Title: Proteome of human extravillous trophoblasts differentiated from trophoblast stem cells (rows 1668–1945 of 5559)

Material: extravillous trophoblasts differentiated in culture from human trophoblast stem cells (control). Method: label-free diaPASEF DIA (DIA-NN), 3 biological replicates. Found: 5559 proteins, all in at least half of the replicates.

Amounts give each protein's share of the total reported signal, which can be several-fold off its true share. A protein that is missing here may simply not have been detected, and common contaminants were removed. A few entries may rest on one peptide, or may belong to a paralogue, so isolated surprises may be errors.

1668. PICALM Phosphatidylinositol-binding clathrin assembly protein [Q13492]	100 ppm
1669. CPOX Oxygen-dependent coproporphyrinogen-III oxidase, mitochondrial [P36551]	100 ppm
1670. SPRYD4 SPRY domain-containing protein 4 [Q8WW59]	100 ppm
1671. AIF1L Allograft inflammatory factor 1-like [Q9BQI0]	100 ppm
1672. PPM1G Protein phosphatase 1G [O15355]	100 ppm
1673. RBM47 RNA-binding protein 47 [A0AV96]	100 ppm
1674. PRPS2/PRPS1L1/PRPS1 Ribose-phosphate pyrophosphokinase 2 [P11908]	100 ppm
1675. GMPR/GMPR2 GMP reductase 1 [P36959]	100 ppm
1676. RHOG Rho-related GTP-binding protein RhoG [P84095]	100 ppm
1677. NDUFS7 NADH dehydrogenase [ubiquinone] iron-sulfur protein 7, mitochondrial [O75251]	100 ppm
1678. DNAJC19 Mitochondrial import inner membrane translocase subunit TIM14 [Q96DA6]	100 ppm
1679. CUL1 Cullin-1 [Q13616]	100 ppm
1680. GALM Galactose mutarotase [Q96C23]	100 ppm
1681. TRIP10 Cdc42-interacting protein 4 [Q15642]	100 ppm
1682. ARFIP1 Arfaptin-1 [P53367]	100 ppm
1683. SLC49A4 Solute carrier family 49 member 4 [Q96SL1]	100 ppm
1684. GLB1 Beta-galactosidase [P16278]	100 ppm
1685. GALT Galactose-1-phosphate uridylyltransferase [P07902]	100 ppm
1686. TTLL12 Tubulin--tyrosine ligase-like protein 12 [Q14166]	100 ppm
1687. NLN Neurolysin, mitochondrial [Q9BYT8]	100 ppm
1688. BPNT1 3'(2'),5'-bisphosphate nucleotidase 1 [O95861]	100 ppm
1689. TRPV2 Transient receptor potential cation channel subfamily V member 2 [Q9Y5S1]	100 ppm
1690. NUP133 Nuclear pore complex protein Nup133 [Q8WUM0]	99 ppm
1691. RBM14 RNA-binding protein 14 [Q96PK6]	99 ppm
1692. HGS Hepatocyte growth factor-regulated tyrosine kinase substrate [O14964]	99 ppm
1693. KPNA3/KPNA4 Importin subunit alpha-4 [O00505]	99 ppm
1694. CLINT1 Clathrin interactor 1 [Q14677]	99 ppm
1695. MYCBP c-Myc-binding protein [Q99417]	99 ppm
1696. CAST Calpastatin [P20810]	99 ppm
1697. PIP4K2C Phosphatidylinositol 5-phosphate 4-kinase type-2 gamma [Q8TBX8]	99 ppm
1698. ROCK2/ROCK1 Rho-associated protein kinase 2 [O75116]	99 ppm
1699. CMTM3 CKLF-like MARVEL transmembrane domain-containing protein 3 [Q96MX0]	98 ppm
1700. NPLOC4 Nuclear protein localization protein 4 homolog [Q8TAT6]	98 ppm
1701. SKP1 S-phase kinase-associated protein 1 [P63208]	98 ppm
1702. GBA1 Lysosomal acid glucosylceramidase [P04062]	98 ppm
1703. HSDL2 Hydroxysteroid dehydrogenase-like protein 2 [Q6YN16]	98 ppm
1704. ALAD Delta-aminolevulinic acid dehydratase [P13716]	97 ppm
1705. SCARB1 Scavenger receptor class B member 1 [Q8WTV0]	97 ppm
1706. ITSN1/ITSN2 Intersectin-1 [Q15811]	97 ppm
1707. RPL36AL Ribosomal protein eL42-like [Q969Q0]	97 ppm
1708. PMPCA Mitochondrial-processing peptidase subunit alpha [Q10713]	97 ppm
1709. IPO4 Importin-4 [Q8TEX9]	97 ppm
1710. PLEKHF1 Pleckstrin homology domain-containing family F member 1 [Q96S99]	97 ppm
1711. CBR3/CBR1 Carbonyl reductase [NADPH] 3 [O75828]	97 ppm
1712. MYO1B Unconventional myosin-Ib [O43795]	97 ppm
1713. MRPS16 Small ribosomal subunit protein bS16m [Q9Y3D3]	97 ppm
1714. TIMM50 Mitochondrial import inner membrane translocase subunit TIM50 [Q3ZCQ8]	97 ppm
1715. DNASE2 Deoxyribonuclease-2-alpha [O00115]	97 ppm
1716. VAMP2/VAMP3 Vesicle-associated membrane protein 2 [P63027]	96 ppm
1717. SIPA1 Signal-induced proliferation-associated protein 1 [Q96FS4]	96 ppm
1718. P4HA2 Prolyl 4-hydroxylase subunit alpha-2 [O15460]	96 ppm
1719. MBOAT7 Membrane-bound acylglycerophosphatidylinositol O-acyltransferase MBOAT7 [Q96N66]	96 ppm
1720. IDH3B Isocitrate dehydrogenase [NAD] subunit beta, mitochondrial [O43837]	96 ppm
1721. COPS2 COP9 signalosome complex subunit 2 [P61201]	96 ppm
1722. MAIP1 m-AAA protease-interacting protein 1, mitochondrial [Q8WWC4]	96 ppm
1723. DDRGK1 DDRGK domain-containing protein 1 [Q96HY6]	96 ppm
1724. TBRG4 FAST kinase domain-containing protein 4 [Q969Z0]	96 ppm
1725. ACTR1A Alpha-centractin [P61163]	96 ppm
1726. SLC5A6 Sodium-dependent multivitamin transporter [Q9Y289]	96 ppm
1727. OXSR1 Serine/threonine-protein kinase OSR1 [O95747]	96 ppm
1728. SEPHS1 Selenide, water dikinase 1 [P49903]	96 ppm
1729. TMSB4X Thymosin beta-4 [P62328]	96 ppm
1730. CAT Catalase [P04040]	96 ppm
1731. PTK2/PTK2B Focal adhesion kinase 1 [Q05397]	96 ppm
1732. HMBS Porphobilinogen deaminase [P08397]	96 ppm
1733. FNTA Protein farnesyltransferase/geranylgeranyltransferase type-1 subunit alpha [P49354]	96 ppm
1734. BAG2 BAG family molecular chaperone regulator 2 [O95816]	96 ppm
1735. NOLC1 Nucleolar and coiled-body phosphoprotein 1 [Q14978]	96 ppm
1736. LSM7 U6 snRNA-associated Sm-like protein LSm7 [Q9UK45]	96 ppm
1737. SLC27A2 Long-chain fatty acid transport protein 2 [O14975]	96 ppm
1738. CCAR2 Cell cycle and apoptosis regulator protein 2 [Q8N163]	96 ppm
1739. IDI1 Isopentenyl-diphosphate Delta-isomerase 1 [Q13907]	95 ppm
1740. ARFGAP1 ADP-ribosylation factor GTPase-activating protein 1 [Q8N6T3]	95 ppm
1741. MRPS27 Small ribosomal subunit protein mS27 [Q92552]	95 ppm
1742. SNX27 Sorting nexin-27 [Q96L92]	95 ppm
1743. NAT10 RNA cytidine acetyltransferase [Q9H0A0]	95 ppm
1744. SCO1 Protein SCO1 homolog, mitochondrial [O75880]	95 ppm
1745. EI24 Etoposide-induced protein 2.4 homolog [O14681]	95 ppm
1746. ARHGAP17 Rho GTPase-activating protein 17 [Q68EM7]	94 ppm
1747. YTHDF3/YTHDF1/YTHDF2 YTH domain-containing family protein 3 [Q7Z739]	94 ppm
1748. PRPF8 Pre-mRNA-processing-splicing factor 8 [Q6P2Q9]	94 ppm
1749. OSBP Oxysterol-binding protein 1 [P22059]	94 ppm
1750. AP1M2 AP-1 complex subunit mu-2 [Q9Y6Q5]	94 ppm
1751. HDHD5 Haloacid dehalogenase-like hydrolase domain-containing 5 [Q9BXW7]	94 ppm
1752. KPNA5/KPNA6/KPNA1 Importin subunit alpha-6 [O15131]	94 ppm
1753. RPA3 Replication protein A 14 kDa subunit [P35244]	94 ppm
1754. EMC8 ER membrane protein complex subunit 8 [O43402]	94 ppm
1755. UBA6 Ubiquitin-like modifier-activating enzyme 6 [A0AVT1]	93 ppm
1756. RBM8A RNA-binding protein 8A [Q9Y5S9]	93 ppm
1757. MRPL21 Large ribosomal subunit protein bL21m [Q7Z2W9]	93 ppm
1758. UBR4 E3 ubiquitin-protein ligase UBR4 [Q5T4S7]	93 ppm
1759. PDCD5 Programmed cell death protein 5 [O14737]	93 ppm
1760. DCTD Deoxycytidylate deaminase [P32321]	93 ppm
1761. SEC24A Protein transport protein Sec24A [O95486]	93 ppm
1762. STK24 Serine/threonine-protein kinase 24 [Q9Y6E0]	93 ppm
1763. SNRPF Small nuclear ribonucleoprotein F [P62306]	93 ppm
1764. GCDH Glutaryl-CoA dehydrogenase, mitochondrial [Q92947]	93 ppm
1765. CSTF1 Cleavage stimulation factor subunit 1 [Q05048]	93 ppm
1766. MCM4 DNA replication licensing factor MCM4 [P33991]	93 ppm
1767. MME Neprilysin [P08473]	93 ppm
1768. MCU Calcium uniporter protein, mitochondrial [Q8NE86]	93 ppm
1769. TIMM44 Mitochondrial import inner membrane translocase subunit TIM44 [O43615]	93 ppm
1770. PRSS8 Prostasin [Q16651]	93 ppm
1771. PPIF Peptidyl-prolyl cis-trans isomerase F, mitochondrial [P30405]	93 ppm
1772. GMDS GDP-mannose 4,6 dehydratase [O60547]	93 ppm
1773. UBQLN4/UBQLN2/UBQLN1 Ubiquilin-4 [Q9NRR5]	93 ppm
1774. CDC5L Cell division cycle 5-like protein [Q99459]	92 ppm
1775. NOP58 Nucleolar protein 58 [Q9Y2X3]	92 ppm
1776. PPP1R7 Protein phosphatase 1 regulatory subunit 7 [Q15435]	92 ppm
1777. DCTN4 Dynactin subunit 4 [Q9UJW0]	92 ppm
1778. PRPF40A Pre-mRNA-processing factor 40 homolog A [O75400]	92 ppm
1779. ECPAS Proteasome adapter and scaffold protein ECM29 [Q5VYK3]	92 ppm
1780. GAA Lysosomal alpha-glucosidase [P10253]	92 ppm
1781. SKIC8 Superkiller complex protein 8 [Q9GZS3]	92 ppm
1782. IGF2BP1 Insulin-like growth factor 2 mRNA-binding protein 1 [Q9NZI8]	92 ppm
1783. MRPS23 Small ribosomal subunit protein mS23 [Q9Y3D9]	92 ppm
1784. MTA2 Metastasis-associated protein MTA2 [O94776]	92 ppm
1785. RAI14 Ankycorbin [Q9P0K7]	92 ppm
1786. HNRNPAB Heterogeneous nuclear ribonucleoprotein A/B [Q99729]	92 ppm
1787. SRRM1 Serine/arginine repetitive matrix protein 1 [Q8IYB3]	92 ppm
1788. NSUN2 RNA cytosine C(5)-methyltransferase NSUN2 [Q08J23]	91 ppm
1789. NUP160 Nuclear pore complex protein Nup160 [Q12769]	91 ppm
1790. PPP2R5E Serine/threonine-protein phosphatase 2A 56 kDa regulatory subunit epsilon isoform [Q16537]	91 ppm
1791. RHEB GTP-binding protein Rheb [Q15382]	91 ppm
1792. ABCB9 ABC-type oligopeptide transporter ABCB9 [Q9NP78]	91 ppm, found in 2 of 3
1793. CCDC97 Coiled-coil domain-containing protein 97 [Q96F63]	91 ppm
1794. TIMM10 Mitochondrial import inner membrane translocase subunit Tim10 [P62072]	91 ppm
1795. ANO10 Anoctamin-10 [Q9NW15]	91 ppm
1796. GPC1 Glypican-1 [P35052]	91 ppm
1797. GPR107 Protein GPR107 [Q5VW38]	91 ppm
1798. HCFC1 Host cell factor 1 [P51610]	91 ppm
1799. COBLL1 Cordon-bleu protein-like 1 [Q53SF7]	91 ppm
1800. MEMO1 Protein MEMO1 [Q9Y316]	91 ppm
1801. RABGGTA Geranylgeranyl transferase type-2 subunit alpha [Q92696]	91 ppm
1802. ST3GAL4 CMP-N-acetylneuraminate-beta-galactosamide-alpha-2,3-sialyltransferase 4 [Q11206]	91 ppm
1803. MYL9 Myosin regulatory light polypeptide 9 [P24844]	91 ppm
1804. B2M Beta-2-microglobulin [P61769]	91 ppm
1805. SLC25A18/SLC25A22 Mitochondrial glutamate carrier 2 [Q9H1K4]	91 ppm
1806. TOMM20 Mitochondrial import receptor subunit TOM20 homolog [Q15388]	91 ppm
1807. GNL3 Guanine nucleotide-binding protein-like 3 [Q9BVP2]	91 ppm
1808. PHF5A PHD finger-like domain-containing protein 5A [Q7RTV0]	90 ppm
1809. COX20 Cytochrome c oxidase assembly protein COX20, mitochondrial [Q5RI15]	90 ppm
1810. PLPBP Pyridoxal phosphate homeostasis protein [O94903]	90 ppm
1811. NIPSNAP2 Protein NipSnap homolog 2 [O75323]	90 ppm
1812. LSS Lanosterol synthase [P48449]	90 ppm
1813. USP7 Ubiquitin carboxyl-terminal hydrolase 7 [Q93009]	90 ppm
1814. XPO7 Exportin-7 [Q9UIA9]	90 ppm
1815. CEPT1 Choline/ethanolaminephosphotransferase 1 [Q9Y6K0]	90 ppm
1816. TJP2 Tight junction protein 2 [Q9UDY2]	90 ppm
1817. GNA11 Guanine nucleotide-binding protein subunit alpha-11 [P29992]	90 ppm
1818. RRM2/RRM2B Ribonucleoside-diphosphate reductase subunit M2 [P31350]	90 ppm
1819. SNAP29 Synaptosomal-associated protein 29 [O95721]	90 ppm
1820. YIPF6 Protein YIPF6 [Q96EC8]	90 ppm
1821. AGRN Agrin [O00468]	90 ppm
1822. ACTL6A Actin-like protein 6A [O96019]	90 ppm
1823. RRP12 RRP12-like protein [Q5JTH9]	90 ppm
1824. MOB4 MOB-like protein phocein [Q9Y3A3]	90 ppm
1825. HNRNPA0 Heterogeneous nuclear ribonucleoprotein A0 [Q13151]	90 ppm
1826. RPS6KA5/RPS6KA4 Ribosomal protein S6 kinase alpha-5 [O75582]	90 ppm
1827. FYN/YES1/SRC Tyrosine-protein kinase Fyn [P06241]	90 ppm
1828. Q6ZSR9 Uncharacterized protein FLJ45252	89 ppm
1829. NUP85 Nuclear pore complex protein Nup85 [Q9BW27]	89 ppm
1830. NUP54 Nucleoporin p54 [Q7Z3B4]	89 ppm
1831. TOM1 Target of Myb1 membrane trafficking protein [O60784]	89 ppm
1832. VDAC3 Non-selective voltage-gated ion channel VDAC3 [Q9Y277]	89 ppm
1833. GLUL Glutamine synthetase [P15104]	88 ppm
1834. NDUFB7 NADH dehydrogenase [ubiquinone] 1 beta subcomplex subunit 7 [P17568]	88 ppm
1835. BROX BRO1 domain-containing protein BROX [Q5VW32]	88 ppm
1836. ATAD1 Outer mitochondrial transmembrane helix translocase [Q8NBU5]	88 ppm
1837. SLC30A1 Proton-coupled zinc antiporter SLC30A1 [Q9Y6M5]	88 ppm
1838. FAM50A Protein FAM50A [Q14320]	88 ppm
1839. PPP3CA Protein phosphatase 3 catalytic subunit alpha [Q08209]	88 ppm
1840. GFM1 Elongation factor G, mitochondrial [Q96RP9]	88 ppm
1841. LMF2 Lipase maturation factor 2 [Q9BU23]	88 ppm
1842. NUBP1 Cytosolic Fe-S cluster assembly factor NUBP1 [P53384]	88 ppm
1843. RABIF Guanine nucleotide exchange factor MSS4 [P47224]	88 ppm
1844. FAM120A Constitutive coactivator of PPAR-gamma-like protein 1 [Q9NZB2]	88 ppm
1845. PPP4C Serine/threonine-protein phosphatase 4 catalytic subunit [P60510]	88 ppm
1846. KIF2A Kinesin-like protein KIF2A [O00139]	88 ppm
1847. UBA5 Ubiquitin-like modifier-activating enzyme 5 [Q9GZZ9]	87 ppm
1848. EXOC4 Exocyst complex component 4 [Q96A65]	87 ppm
1849. TUBA1C Tubulin alpha-1C chain [Q9BQE3]	87 ppm
1850. H3-7 Histone H3-7 [Q5TEC6]	87 ppm
1851. GSK3A/GSK3B Glycogen synthase kinase-3 alpha [P49840]	87 ppm
1852. WASL Actin nucleation-promoting factor WASL [O00401]	87 ppm
1853. CKAP5 Cytoskeleton-associated protein 5 [Q14008]	87 ppm
1854. GGH Gamma-glutamyl hydrolase [Q92820]	87 ppm
1855. MAFG/MAFK/MAFF Transcription factor MafG [O15525]	87 ppm, found in 2 of 3
1856. PYM1 Partner of Y14 and mago [Q9BRP8]	87 ppm
1857. ENOSF1 Mitochondrial enolase superfamily member 1 [Q7L5Y1]	87 ppm
1858. SPTLC1 Serine palmitoyltransferase 1 [O15269]	87 ppm
1859. RPA1 Replication protein A 70 kDa DNA-binding subunit [P27694]	87 ppm
1860. CRYBG2 Beta/gamma crystallin domain-containing protein 2 [Q8N1P7]	87 ppm
1861. SLC9A1 Sodium/hydrogen exchanger 1 [P19634]	87 ppm
1862. DYNLRB2/DYNLRB1 Dynein light chain roadblock-type 2 [Q8TF09]	87 ppm
1863. MRPS22 Small ribosomal subunit protein mS22 [P82650]	87 ppm
1864. DDX23 Probable ATP-dependent RNA helicase DDX23 [Q9BUQ8]	87 ppm
1865. LARS2 Leucine--tRNA ligase, mitochondrial [Q15031]	87 ppm
1866. EPS15L1 Epidermal growth factor receptor substrate 15-like 1 [Q9UBC2]	86 ppm
1867. MRPS18A Large ribosomal subunit protein mL66 [Q9NVS2]	86 ppm
1868. MXRA8 Matrix remodeling-associated protein 8 [Q9BRK3]	86 ppm
1869. IKBIP Inhibitor of nuclear factor kappa-B kinase-interacting protein [Q70UQ0]	86 ppm
1870. HTRA4 Serine protease HTRA4 [P83105]	86 ppm
1871. BAIAP2 BAR/IMD domain-containing adapter protein 2 [Q9UQB8]	86 ppm
1872. TBC1D10A TBC1 domain family member 10A [Q9BXI6]	86 ppm
1873. MRPS25 Small ribosomal subunit protein mS25 [P82663]	86 ppm
1874. ILK Scaffold protein ILK [Q13418]	86 ppm
1875. PSMG2 Proteasome assembly chaperone 2 [Q969U7]	86 ppm
1876. ABCD1 ATP-binding cassette sub-family D member 1 [P33897]	86 ppm
1877. MYH14 Myosin-14 [Q7Z406]	86 ppm
1878. GBF1 Golgi-specific brefeldin A-resistance guanine nucleotide exchange factor 1 [Q92538]	86 ppm
1879. FLOT2 Flotillin-2 [Q14254]	86 ppm
1880. GAPVD1 GTPase-activating protein and VPS9 domain-containing protein 1 [Q14C86]	86 ppm
1881. TUBG1/TUBG2 Tubulin gamma-1 chain [P23258]	85 ppm
1882. UBA3 NEDD8-activating enzyme E1 catalytic subunit [Q8TBC4]	85 ppm
1883. HDHD3 Haloacid dehalogenase-like hydrolase domain-containing protein 3 [Q9BSH5]	85 ppm
1884. CLPP ATP-dependent Clp protease proteolytic subunit, mitochondrial [Q16740]	85 ppm
1885. MRPS2 Small ribosomal subunit protein uS2m [Q9Y399]	85 ppm
1886. PPIH Peptidyl-prolyl cis-trans isomerase H [O43447]	85 ppm
1887. MRTO4 mRNA turnover protein 4 homolog [Q9UKD2]	85 ppm
1888. ZNRD2 Protein ZNRD2 [O60232]	85 ppm
1889. ADAM9 Disintegrin and metalloproteinase domain-containing protein 9 [Q13443]	85 ppm
1890. SAR1B Small COPII coat GTPase SAR1B [Q9Y6B6]	85 ppm
1891. NUP98 Nuclear pore complex protein Nup98-Nup96 [P52948]	85 ppm
1892. PCBD1 Pterin-4-alpha-carbinolamine dehydratase [P61457]	85 ppm
1893. ANK2/AFG3L2 Ankyrin-2 [Q01484]	85 ppm
1894. UAP1 UDP-N-acetylhexosamine pyrophosphorylase [Q16222]	85 ppm
1895. DKC1 H/ACA ribonucleoprotein complex subunit DKC1 [O60832]	85 ppm
1896. NUP107 Nuclear pore complex protein Nup107 [P57740]	85 ppm
1897. UBE2H Ubiquitin-conjugating enzyme E2 H [P62256]	85 ppm
1898. IWS1 Protein IWS1 homolog [Q96ST2]	85 ppm
1899. PROCR Endothelial protein C receptor [Q9UNN8]	85 ppm
1900. IDE Insulin-degrading enzyme [P14735]	84 ppm
1901. SNX1 Sorting nexin-1 [Q13596]	84 ppm
1902. TMEM205 Transmembrane protein 205 [Q6UW68]	84 ppm
1903. USP24 Ubiquitin carboxyl-terminal hydrolase 24 [Q9UPU5]	84 ppm
1904. PIR Pirin [O00625]	84 ppm
1905. ARPC5L Actin-related protein 2/3 complex subunit 5-like protein [Q9BPX5]	84 ppm
1906. CDK5RAP3 CDK5 regulatory subunit-associated protein 3 [Q96JB5]	84 ppm
1907. NOP2 28S rRNA (cytosine(4447)-C(5))-methyltransferase [P46087]	84 ppm
1908. CZIB CXXC motif containing zinc binding protein [Q9NWV4]	84 ppm
1909. PPP1R13L RelA-associated inhibitor [Q8WUF5]	84 ppm
1910. TNNC2/CALM1/CALM2/… Troponin C, skeletal muscle [P02585]	84 ppm, found in 2 of 3
1911. GPX8 Probable glutathione peroxidase 8 [Q8TED1]	84 ppm
1912. DDAH1/DDAH2 N(G),N(G)-dimethylarginine dimethylaminohydrolase 1 [O94760]	84 ppm
1913. ATAD3A ATPase family AAA domain-containing protein 3A [Q9NVI7]	84 ppm
1914. YME1L1 ATP-dependent zinc metalloprotease YME1L1 [Q96TA2]	83 ppm
1915. DRG1 Developmentally-regulated GTP-binding protein 1 [Q9Y295]	83 ppm
1916. NAGA Alpha-N-acetylgalactosaminidase [P17050]	83 ppm
1917. ARL3 ADP-ribosylation factor-like protein 3 [P36405]	83 ppm
1918. SEMA4C Semaphorin-4C [Q9C0C4]	83 ppm
1919. ACSL4/ACSL3 Long-chain-fatty-acid--CoA ligase 4 [O60488]	83 ppm
1920. MTCH1 Mitochondrial carrier homolog 1 [Q9NZJ7]	83 ppm
1921. CTH Cystathionine gamma-lyase [P32929]	83 ppm
1922. UCHL5 Ubiquitin carboxyl-terminal hydrolase isozyme L5 [Q9Y5K5]	83 ppm
1923. GPR32 Probable G-protein coupled receptor 32 [O75388]	83 ppm
1924. AP3M1 AP-3 complex subunit mu-1 [Q9Y2T2]	83 ppm
1925. IDH3G Isocitrate dehydrogenase [NAD] subunit gamma, mitochondrial [P51553]	83 ppm
1926. KPNA4 Importin subunit alpha-3 [O00629]	83 ppm
1927. UBXN1 UBX domain-containing protein 1 [Q04323]	83 ppm
1928. CHD3/CHD4/CHD5 Chromodomain-helicase-DNA-binding protein 3 [Q12873]	83 ppm
1929. UBAC2 Ubiquitin-associated domain-containing protein 2 [Q8NBM4]	83 ppm
1930. PEG3 Paternally-expressed gene 3 protein [Q9GZU2]	82 ppm
1931. AASDHPPT L-aminoadipate-semialdehyde dehydrogenase-phosphopantetheinyl transferase [Q9NRN7]	82 ppm
1932. PMVK Phosphomevalonate kinase [Q15126]	82 ppm
1933. MBNL2/MBNL1 Muscleblind-like protein 2 [Q5VZF2]	82 ppm
1934. NFS1 Cysteine desulfurase [Q9Y697]	82 ppm
1935. GNL1 Guanine nucleotide-binding protein-like 1 [P36915]	82 ppm
1936. MPST 3-mercaptopyruvate sulfurtransferase [P25325]	82 ppm
1937. ENY2 Transcription and mRNA export factor ENY2 [Q9NPA8]	82 ppm
1938. CRTAP Cartilage-associated protein [O75718]	82 ppm
1939. CUL3 Cullin-3 [Q13618]	82 ppm
1940. MRPL58 Large ribosomal subunit protein mL62 [Q14197]	82 ppm
1941. NFKB2 Nuclear factor NF-kappa-B p100 subunit [Q00653]	82 ppm
1942. PARVA Alpha-parvin [Q9NVD7]	82 ppm
1943. TIPRL TIP41-like protein [O75663]	81 ppm
1944. GYG1 Glycogenin-1 [P46976]	81 ppm
1945. OGFR Opioid growth factor receptor [Q9NZT2]	81 ppm